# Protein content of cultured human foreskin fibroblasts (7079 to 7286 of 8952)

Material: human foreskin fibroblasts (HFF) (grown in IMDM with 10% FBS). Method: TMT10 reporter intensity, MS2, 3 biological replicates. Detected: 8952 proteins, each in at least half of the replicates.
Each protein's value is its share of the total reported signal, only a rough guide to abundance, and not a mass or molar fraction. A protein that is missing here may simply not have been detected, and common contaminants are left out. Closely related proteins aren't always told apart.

rank	gene	accession	protein	share (ppm)
7079	PYROXD1	Q8WU10	Pyridine nucleotide-disulfide oxidoreductase domain-containing protein 1	11
7080	PTPMT1	Q8WUK0	Phosphatidylglycerophosphatase and protein-tyrosine phosphatase 1	11
7081	FOXP1	Q9H334	Forkhead box protein P1	11
7082	SLC12A6	Q9UHW9	Solute carrier family 12 member 6	11
7083	PIAS3	Q9Y6X2	E3 SUMO-protein ligase PIAS3	11
7084	PHF12	Q96QT6	PHD finger protein 12	11
7085	TIMM10B	Q9Y5J6	Mitochondrial import inner membrane translocase subunit Tim10 B	11
7086	HDAC8	A0A3B3ISS7	Histone deacetylase 8	11
7087	PAPPA	Q13219	Pappalysin-1	11
7088	GALNT3	Q14435	Polypeptide N-acetylgalactosaminyltransferase 3	11
7089	SEC61A2	Q9H9S3	Protein transport protein Sec61 subunit alpha isoform 2	11
7090	NAT1	P18440	Arylamine N-acetyltransferase 1	11
7091	ACOX3	O15254	Peroxisomal acyl-coenzyme A oxidase 3	11
7092	RFXANK	O14593	DNA-binding protein RFXANK	11
7093	ADGRL3	E7EMR3	Latrophilin-3	11
7094	APBB1	O00213	Amyloid beta precursor protein binding family B member 1	11
7095	EDEM2	Q9BV94	ER degradation-enhancing alpha-mannosidase-like protein 2	11
7096	NEIL2	Q969S2	Endonuclease 8-like 2	11
7097	CMC1	Q7Z7K0	COX assembly mitochondrial protein homolog	11
7098	ABCA2	Q9BZC7	ATP-binding cassette sub-family A member 2	11
7099	HPDL	Q96IR7	4-hydroxyphenylpyruvate dioxygenase-like protein	11
7100	ANKHD1-EIF4EBP3	H7C0V5	ANKHD1-EIF4EBP3 readthrough	11
7101	LPL	P06858	Lipoprotein lipase	11
7102	CRADD	P78560	Death domain-containing protein CRADD	11
7103	RBL1	P28749	Retinoblastoma-like protein 1	11
7104	KIF18A	Q8NI77	Kinesin-like protein KIF18A	11
7105	DYNC2LI1	Q8TCX1	Cytoplasmic dynein 2 light intermediate chain 1	11
7106	ZBTB33	Q86T24	Transcriptional regulator Kaiso	11
7107	RPAIN	Q86UA6	RPA-interacting protein	11
7108	CNRIP1	Q96F85	CB1 cannabinoid receptor-interacting protein 1	11
7109	AP4S1	Q9Y587	AP-4 complex subunit sigma-1	11
7110	NDFIP2	Q9NV92	NEDD4 family-interacting protein 2	11
7111	LRCH1	Q9Y2L9	Leucine-rich repeat and calponin homology domain-containing protein 1	11
7112	RBM47	A0AV96	RNA-binding protein 47	11
7113	SESN3	P58005	Sestrin-3	11
7114	S100A3	P33764	Protein S100-A3	11
7115	PANX1	Q96RD7	Pannexin-1	11
7116	FBXL6	Q8N531	F-box/LRR-repeat protein 6	11
7117	PTOV1	Q86YD1	Prostate tumor-overexpressed gene 1 protein	11
7118	KHNYN	O15037	Protein KHNYN	11
7119	TRIML2	Q8N7C3	Probable E3 ubiquitin-protein ligase TRIML2	11
7120	TGIF1	Q15583	Homeobox protein TGIF1	11
7121	KAT6B	Q8WYB5	Histone acetyltransferase KAT6B	11
7122	RNF138	Q8WVD3	E3 ubiquitin-protein ligase RNF138	11
7123	PIGO	Q8TEQ8	GPI ethanolamine phosphate transferase 3, catalytic subunit	11
7124	TMEM131L	A2VDJ0	Transmembrane protein 131-like	11
7125	ACD	Q96AP0	Adrenocortical dysplasia protein homolog	11
7126	LSAMP	Q13449	Limbic system-associated membrane protein	11
7127	ASNSD1	Q9NWL6	Asparagine synthetase domain-containing protein 1	11
7128	REST	Q13127	RE1-silencing transcription factor	11
7129	ZC4H2	Q9NQZ6	Zinc finger C4H2 domain-containing protein	11
7130	TMUB1	Q9BVT8	Transmembrane and ubiquitin-like domain-containing protein 1	11
7131	CENPS	Q8N2Z9	Centromere protein S	11
7132	PDK2	Q15119	[Pyruvate dehydrogenase (acetyl-transferring)] kinase isozyme 2, mitochondrial	11
7133	FOXN3	O00409	Forkhead box protein N3	11
7134	RESF1	Q9HCM1	Retroelement silencing factor 1	11
7135	MT-ND5	P03915	NADH-ubiquinone oxidoreductase chain 5	11
7136	CHAC2	Q8WUX2	Glutathione-specific gamma-glutamylcyclotransferase 2	11
7137	ARL6	Q9H0F7	ADP-ribosylation factor-like protein 6	11
7138	ERVK3-1	Q96A10	Endogenous retrovirus group K3 member 1	11
7139	ZNF460	Q14592	Zinc finger protein 460	11
7140	MYO5B	Q9ULV0	Unconventional myosin-Vb	11
7141	FHOD3	Q2V2M9	FH1/FH2 domain-containing protein 3	11
7142	UBIAD1	Q9Y5Z9	UbiA prenyltransferase domain-containing protein 1	11
7143	HCLS1	P14317	Hematopoietic lineage cell-specific protein	11
7144	TIMM17B	O60830	Mitochondrial import inner membrane translocase subunit Tim17-B	11
7145	MAGEL2	Q9UJ55	MAGE-like protein 2	11
7146	PIK3C2B	O00750	Phosphatidylinositol 4-phosphate 3-kinase C2 domain-containing subunit beta	11
7147	ARHGAP22	Q7Z5H3	Rho GTPase-activating protein 22	11
7148	TAF1A	Q15573	TATA box-binding protein-associated factor RNA polymerase I subunit A	11
7149	TMT1A	Q9H8H3	Thiol S-methyltransferase TMT1A	11
7150	PACS2	Q86VP3	Phosphofurin acidic cluster sorting protein 2	11
7151	MPHOSPH9	Q99550	M-phase phosphoprotein 9	11
7152	SMIM26	A0A096LP01	Small integral membrane protein 26	11
7153	ZNF696	Q9H7X3	Zinc finger protein 696	10
7154	PPP2R3C	Q969Q6	Serine/threonine-protein phosphatase 2A regulatory subunit B'' subunit gamma	10
7155	TRAF3IP1	Q8TDR0	TRAF3-interacting protein 1	10
7156	B3GALT6	Q96L58	Beta-1,3-galactosyltransferase 6	10
7157	RAB4B	P61018	Ras-related protein Rab-4B	10
7158	FDX1	P10109	Adrenodoxin, mitochondrial	10
7159	SNCB	Q16143	Beta-synuclein	10
7160	GREM2	Q9H772	Gremlin-2	10
7161	BCL7B	Q9BQE9	B-cell CLL/lymphoma 7 protein family member B	10
7162	ETAA1	Q9NY74	Ewing's tumor-associated antigen 1	10
7163	SLC2A13	Q96QE2	Proton myo-inositol cotransporter	10
7164	PPP1R12B	O60237	Protein phosphatase 1 regulatory subunit 12B	10
7165	TRPC4AP	Q8TEL6	Short transient receptor potential channel 4-associated protein	10
7166	ZNF48	Q96MX3	Zinc finger protein 48	10
7167	AMBRA1	Q9C0C7	Activating molecule in BECN1-regulated autophagy protein 1	10
7168	CHMP4C	Q96CF2	Charged multivesicular body protein 4c	10
7169	TMEM67	Q5HYA8	Meckelin	10
7170	TULP3	O75386	Tubby-related protein 3	10
7171	MED26	O95402	Mediator of RNA polymerase II transcription subunit 26	10
7172	HERPUD2	Q9BSE4	Homocysteine-responsive endoplasmic reticulum-resident ubiquitin-like domain member 2 protein	10
7173	HAAO	P46952	3-hydroxyanthranilate 3,4-dioxygenase	10
7174	MAX	P61244	Protein max	10
7175	TPRKB	Q9Y3C4	EKC/KEOPS complex subunit TPRKB	10
7176	TAF1C	Q15572	TATA box-binding protein-associated factor RNA polymerase I subunit C	10
7177	AEBP2	Q6ZN18	Zinc finger protein AEBP2	10
7178	CAMLG	P49069	Guided entry of tail-anchored proteins factor CAMLG	10
7179	WDR20	Q8TBZ3	WD repeat-containing protein 20	10
7180	GALNT4	Q8N4A0	Polypeptide N-acetylgalactosaminyltransferase 4	10
7181	SLC26A2	P50443	Sulfate transporter	10
7182	MAPK8IP3	Q9UPT6	C-Jun-amino-terminal kinase-interacting protein 3	10
7183	E2F3	O00716	Transcription factor E2F3	10
7184	INO80C	Q6PI98	INO80 complex subunit C	10
7185	A0A1P0AZG4	A0A1P0AZG4		10
7186	FPGT	O14772	Fucose-1-phosphate guanylyltransferase	10
7187	POMT1	Q9Y6A1	Protein O-mannosyl-transferase 1	10
7188	PARD6B	Q9BYG5	Partitioning defective 6 homolog beta	10
7189	TMEM231	Q9H6L2	Transmembrane protein 231	10
7190	PLCB1	Q9NQ66	1-phosphatidylinositol 4,5-bisphosphate phosphodiesterase beta-1	10
7191	DTX3L	Q8TDB6	E3 ubiquitin-protein ligase DTX3L	10
7192	OIP5	O43482	Protein Mis18-beta	10
7193	PKN3	Q6P5Z2	Serine/threonine-protein kinase N3	10
7194	CHCHD1	Q96BP2	Small ribosomal subunit protein mS37	10
7195	MAPK9	P45984	Mitogen-activated protein kinase 9	10
7196	TRAK1	Q9UPV9	Trafficking kinesin-binding protein 1	10
7197	SLC25A10	Q9UBX3	Mitochondrial dicarboxylate carrier	10
7198	CIAO2A	Q9H5X1	Cytosolic iron-sulfur assembly component 2A	10
7199	MRAS	O14807	Ras-related protein M-Ras	10
7200	SLC1A1	P43005	Excitatory amino acid transporter 3	10
7201	PHETA1	Q8N4B1	Sesquipedalian-1	10
7202	OAS3	Q9Y6K5	2'-5'-oligoadenylate synthase 3	10
7203	ELFN1	P0C7U0	Protein ELFN1	10
7204	PPP1R14B	Q96C90	Protein phosphatase 1 regulatory subunit 14B	10
7205	SEMA4B	Q9NPR2	Semaphorin-4B	10
7206	KBTBD11	O94819	Kelch repeat and BTB domain-containing protein 11	10
7207	RAB11FIP2	Q7L804	Rab11 family-interacting protein 2	10
7208	FIZ1	Q96SL8	Flt3-interacting zinc finger protein 1	10
7209	OMA1	Q96E52	Metalloendopeptidase OMA1, mitochondrial	10
7210	RGMB	Q6NW40	Repulsive guidance molecule B	10
7211	CCNT2	O60583	Cyclin-T2	10
7212	ITPRIP	Q8IWB1	Inositol 1,4,5-trisphosphate receptor-interacting protein	9.9
7213	UBA7	P41226	Ubiquitin-like modifier-activating enzyme 7	9.9
7214	ING1	Q9UK53	Inhibitor of growth protein 1	9.9
7215	TMEM39A	Q9NV64	Transmembrane protein 39A	9.9
7216	PRG4	Q92954	Proteoglycan 4	9.9
7217	TMEM9	Q9P0T7	Proton-transporting V-type ATPase complex assembly regulator TMEM9	9.9
7218	STAMBPL1	Q96FJ0	AMSH-like protease	9.9
7219	FGFR1OP2	Q9NVK5	FGFR1 oncogene partner 2	9.9
7220	SMCR8	Q8TEV9	Guanine nucleotide exchange protein SMCR8	9.9
7221	ARID5B	Q14865	AT-rich interactive domain-containing protein 5B	9.9
7222	MFSD4B	Q5TF39	Sodium-dependent glucose transporter 1	9.9
7223	GPRC5C	Q9NQ84	G-protein coupled receptor family C group 5 member C	9.9
7224	PIP4P2	Q8N4L2	Type 2 phosphatidylinositol 4,5-bisphosphate 4-phosphatase	9.9
7225	CILP	O75339	Cartilage intermediate layer protein 1	9.9
7226	TEAD2	Q15562	Transcriptional enhancer factor TEF-4	9.9
7227	ILDR2	Q71H61	Immunoglobulin-like domain-containing receptor 2	9.8
7228	KAT6A	Q92794	Histone acetyltransferase KAT6A	9.8
7229	CCBE1	Q6UXH8	Collagen and calcium-binding EGF domain-containing protein 1	9.8
7230	DENND11	A4D1U4	DENN domain-containing protein 11	9.8
7231	CPNE8	Q86YQ8	Copine-8	9.8
7232	BBLN	Q9BUW7	Bublin coiled-coil protein	9.8
7233	PARD3B	Q8TEW8	Partitioning defective 3 homolog B	9.8
7234	PKMYT1	Q99640	Membrane-associated tyrosine- and threonine-specific cdc2-inhibitory kinase	9.8
7235	CPEB4	Q17RY0	Cytoplasmic polyadenylation element-binding protein 4	9.8
7236	BNC2	Q6ZN30	Zinc finger protein basonuclin-2	9.8
7237	IFT52	Q9Y366	Intraflagellar transport protein 52 homolog	9.8
7238	CEP95	Q96GE4	Centrosomal protein of 95 kDa	9.8
7239	KCNQ5	Q9NR82	Potassium voltage-gated channel subfamily KQT member 5	9.7
7240	BRWD3	Q6RI45	Bromodomain and WD repeat-containing protein 3	9.7
7241	VHL	P40337	von Hippel-Lindau disease tumor suppressor	9.7
7242	CCNDBP1	O95273	Cyclin-D1-binding protein 1	9.7
7243	SZT2	Q5T011	KICSTOR complex protein SZT2	9.7
7244	ZC3H10	Q96K80	Zinc finger CCCH domain-containing protein 10	9.7
7245	ST14	Q9Y5Y6	Suppressor of tumorigenicity 14 protein	9.7
7246	ZBTB11	O95625	Zinc finger and BTB domain-containing protein 11	9.7
7247	IFRD1	O00458	Interferon-related developmental regulator 1	9.7
7248	ZFP82	Q8N141	Zinc finger protein 82 homolog	9.6
7249	POC5	Q8NA72	Centrosomal protein POC5	9.6
7250	NHS	Q6T4R5	Actin remodeling regulator NHS	9.6
7251	UVRAG	Q9P2Y5	UV radiation resistance-associated gene protein	9.6
7252	FAM200C	Q8IZ13	Protein FAM200C	9.6
7253	KLRG2	A4D1S0	Killer cell lectin-like receptor subfamily G member 2	9.6
7254	CMTM6	Q9NX76	CKLF-like MARVEL transmembrane domain-containing protein 6	9.6
7255	GALNT16	Q8N428	Polypeptide N-acetylgalactosaminyltransferase 16	9.6
7256	GRB7	Q14451	Growth factor receptor-bound protein 7	9.6
7257	YBX2	Q9Y2T7	Y-box-binding protein 2	9.6
7258	SELENOM	Q8WWX9	Selenoprotein M	9.6
7259	SLC38A9	Q8NBW4	Neutral amino acid transporter 9	9.6
7260	PACSIN1	Q9BY11	Protein kinase C and casein kinase substrate in neurons protein 1	9.6
7261	MTFMT	Q96DP5	Methionyl-tRNA formyltransferase, mitochondrial	9.6
7262	GLI3	P10071	Transcriptional activator GLI3	9.6
7263	DGCR2	P98153	Integral membrane protein DGCR2/IDD	9.5
7264	SPPL2B	Q8TCT7	Signal peptide peptidase-like 2B	9.5
7265	UBXN2B	Q14CS0	UBX domain-containing protein 2B	9.5
7266	FAM76A	Q8TAV0	Protein FAM76A	9.5
7267	CAMK4	Q16566	Calcium/calmodulin-dependent protein kinase type IV	9.5
7268	TMEM98	Q9Y2Y6	Transmembrane protein 98	9.5
7269	SHQ1	Q6PI26	Protein SHQ1 homolog	9.5
7270	RNF7	Q9UBF6	RING-box protein 2	9.5
7271	TTC9	Q92623	Tetratricopeptide repeat protein 9A	9.5
7272	SLC25A40	Q8TBP6	Mitochondrial glutathione transporter SLC25A40	9.5
7273	LYSMD2	Q8IV50	LysM and putative peptidoglycan-binding domain-containing protein 2	9.5
7274	GRAMD1B	Q3KR37	Protein Aster-B	9.5
7275	CFAP410	O43822	Cilia- and flagella-associated protein 410	9.5
7276	RTTN	Q86VV8	Rotatin	9.4
7277	CDT1	Q9H211	DNA replication factor Cdt1	9.4
7278	COPRS	Q9NQ92	Coordinator of PRMT5 and differentiation stimulator	9.4
7279	MAST1	Q9Y2H9	Microtubule-associated serine/threonine-protein kinase 1	9.4
7280	EAF1	Q96JC9	ELL-associated factor 1	9.4
7281	EIF4EBP1	Q13541	Eukaryotic translation initiation factor 4E-binding protein 1	9.4
7282	CDCA5	Q96FF9	Sororin	9.4
7283	COX19	Q49B96	Cytochrome c oxidase assembly protein COX19	9.4
7284	GON7	Q9BXV9	EKC/KEOPS complex subunit GON7	9.4
7285	CIC	I3L2J0	Protein capicua homolog	9.4
7286	C2orf69	Q8N8R5	Mitochondrial protein C2orf69	9.4